Zea mays ZEAMMB73_Zm00001d006651 (Tubulin alpha chain) [A0A1D6EZF6]

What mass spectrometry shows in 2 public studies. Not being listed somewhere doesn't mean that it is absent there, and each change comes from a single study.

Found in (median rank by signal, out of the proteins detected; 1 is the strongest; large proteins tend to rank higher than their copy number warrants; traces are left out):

root (Zea mays with Herbaspirillum seropedicae) | rank 230 of 1000 (1 study)
embryo | rank 400 of 1700 (1 study)

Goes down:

callus induced from immature embryo (one month) vs immature embryo — callus induced in culture from immature zygotic embryos of maize Tuxpeño VS-535 vs immature zygotic embryos of maize Tuxpeño VS-535 — 5.3× (n=3)